Lipid/polyisoprenoid-binding YceI-like domain-containing protein (Fjoh_1781), Flavobacterium johnsoniae

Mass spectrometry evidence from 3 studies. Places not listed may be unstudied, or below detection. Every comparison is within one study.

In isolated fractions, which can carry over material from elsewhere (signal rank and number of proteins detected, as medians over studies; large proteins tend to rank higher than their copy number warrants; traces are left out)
cultured cells, culture medium  no. 30 of 1200 (1 study)
cultured cells, soluble fraction  no. 58 of 2400 (1 study)
cultured cells, membranes  no. 140 of 1800 (1 study)
cultured cells, outer membrane  no. 330 of 1800 (1 study)

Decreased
membranes of Flavobacterium johnsoniae UW101 bamA depletion strain grown in CYE medium; BamA depletion (aTC removed 6 h) vs BamA induced (with aTC): 5.2x (n=3)